== Nephronectin (Npnt), Mus musculus ==

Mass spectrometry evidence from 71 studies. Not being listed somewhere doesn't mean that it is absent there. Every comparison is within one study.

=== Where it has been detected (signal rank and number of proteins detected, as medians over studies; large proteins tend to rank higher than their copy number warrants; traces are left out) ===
  thoracic aorta [no. 140 of 7900 (1 study)]
  kidney glomerulus [no. 220 of 8800 (1 study)]
  lung tumor [no. 590 of 5500 (1 study)]
  superior mesenteric artery [no. 480 of 2400 (1 study)]
  glomerulus [no. 820 of 4200 (5 studies, 310 to 2800)]
  aortic arch [no. 570 of 1900 (2 studies, 220 to 910)]
  glomeruli [no. 1300 of 9700 (1 study)]
  lung [no. 1000 of 5800 (15 studies, middle half 370 to 1800)]
  aorta [no. 830 of 3600 (5 studies, 310 to 1400)]
  liver-recruited macrophages [no. 1300 of 4600 (1 study)]
  mesangial cells [no. 1200 of 3500 (1 study)]
  podocytes [no. 1500 of 5500 (2 studies, 1100 to 1900)]
  lung fibroblasts [no. 1700 of 7100 (1 study)]
  aortic root [no. 1200 of 2400 (1 study)]
  alveolar type 2 cells [no. 1700 of 3700 (1 study)]
  muscle stem cells [no. 2400 of 6900 (1 study)]
  GT1-7 cells [no. 2100 of 4200 (1 study)]
  kidney [no. 2900 of 7100 (6 studies, 1600 to 4700)]
  lung neutrophils [no. 2200 of 3800 (1 study)]
  mIMCD3 cells [no. 2900 of 5400 (1 study)]
  glomerular endothelial cells [no. 2600 of 4000 (1 study)]
  tenocytes [no. 3300 of 6200 (1 study)]
  spleen [no. 3500 of 7100 (4 studies, 2500 to 5800)]
  iKras PDAC cells [no. 3200 of 5100 (1 study)]
  embryonic fibroblasts [no. 4200 of 8500 (2 studies, 3200 to 5200)]
  pancreatic cancer cells [no. 4100 of 7100 (1 study)]
  liver [no. 4200 of 6800 (3 studies, 3600 to 7200)]
  primary neurons [no. 5000 of 9200 (1 study)]
  cortical neurons [no. 5100 of 8600 (1 study)]
  kidney tubules [no. 4400 of 6600 (1 study)]

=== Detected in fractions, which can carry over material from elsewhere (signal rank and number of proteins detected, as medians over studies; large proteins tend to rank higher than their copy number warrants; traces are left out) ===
  pancreatic ductal adenocarcinoma cells, integrin adhesion complexes [no. 18 of 420 (1 study)]
  MC3T3-E1 cells, matrix vesicles [no. 42 of 1600 (1 study)]
  lung, extracellular vesicles [no. 79 of 2600 (1 study)]
  MC3T3-E1 osteoblasts, extracellular vesicles [no. 89 of 650 (1 study)]
  8661 pancreatic cancer cells, culture medium [no. 200 of 2600 (1 study)]
  dermal microvascular endothelial cells, extracellular vesicles [no. 320 of 3300 (1 study)]
  lung, nuclear extract [no. 510 of 7400 (1 study)]
  pancreatic cancer cells, culture medium [no. 370 of 2800 (1 study)]

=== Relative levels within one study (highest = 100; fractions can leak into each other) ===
  mesangial cells 100, podocytes 41, glomerular endothelial cells 21
  kidney 100, liver 31, brain 23
  lung 100, spleen 32, stomach 25

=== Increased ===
  CYLD-deficient vs wild-type, day 3 of reprogramming [mouse embryonic fibroblasts and early iPSC colonies during reprogramming with Yamanaka factors]: 2.9× (n=3)
  CYLD-deficient vs wild-type, day 4 of reprogramming [mouse embryonic fibroblasts and early iPSC colonies during reprogramming with Yamanaka factors]: 2.9× (n=3)
  Foxn1 overexpression vs GFP control, both in normoxia [cultured mouse keratinocytes co-cultured with dermal fibroblasts]: 15×
  Foxn1 overexpression vs GFP control, both in hypoxia [cultured mouse keratinocytes co-cultured with dermal fibroblasts]: 8.1×
  ERK inhibitor (24 h) vs DMSO [primary myoblasts isolated from mouse gastrocnemius muscle and expanded in culture]: 12× (n=3)
  doxycycline-induced ERG expression vs untreated [secreted proteins in conditioned medium of mouse prostate organoids carrying a doxycycline-inducible ERG vector]: 3.7× (n=4)
  14-week-old vs 4-week-old females [sciatic nerve of C57BL/6J mice]: 3.1× (n=3)
  4 weeks vs 1 week of age [spleen of C57BL/6J mice]: 1.6× (n=10)

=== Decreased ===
  trametinib plus nintedanib (3 days) vs untreated [secreted proteins in concentrated culture supernatant of mouse 9091 pancreatic cancer cells]: 2.6× (n=3)
  trametinib plus nintedanib (7 days) vs untreated [secreted proteins in concentrated culture supernatant of mouse 9091 pancreatic cancer cells]: 1.8× (n=3)
  high-fat diet vs regular chow diet, 6 months [aorta of Ldlr-deficient mice]: 2.1× (n=4)
  4 weeks vs 1 week of age [kidney of C57BL/6J mice]: 4.7× (n=10)
  4 weeks vs 1 week of age [liver of C57BL/6J mice]: quantified only in 1 week (n=10)
  LPS plus insulin vs saline control [lung of adult male C57BL/6 mice]: 1.7× (n=3)
  32 °C vs 37 °C, both in 350 mOsm/l medium [quiescent primary lung fibroblasts from mice, grown to confluence in culture]: 1.6× (n=2)
  day 21 vs day 7 of osteogenic differentiation [matrix vesicles isolated from extracellular matrix of MC3T3-E1 mouse osteoblast cultures]: 2× (n=3)
  Tmed6 knockdown vs control [mouse MIN6 pancreatic beta-cells]: 1.5× (n=4)
  beta-cell Vps41 knockout vs floxed control [pancreatic islets of female mice]: 2.7× (n=3)

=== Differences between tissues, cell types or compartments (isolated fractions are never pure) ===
  MoVes vs small EVs [extracellular vesicles from mouse 4T1 breast cancer cells]: 5.2× lower (n=3)
  MoVes vs large EVs [extracellular vesicles from mouse 4T1 breast cancer cells]: 5.8× lower (n=3)
  kidney vs brain [Mus musculus]: 4.4× higher (n=2)
  lung vs liver, ZT7 [Mus musculus nuclear extract]: 20× higher (n=3)
  lung vs liver, ZT10 [Mus musculus nuclear extract]: quantified only in Lung ZT10 (n=3)
  mesangial cells vs endothelial cells [Mus musculus]: 4.9× higher (n=5)
  podocytes vs endothelial cells [Mus musculus]: 1.9× higher (n=5)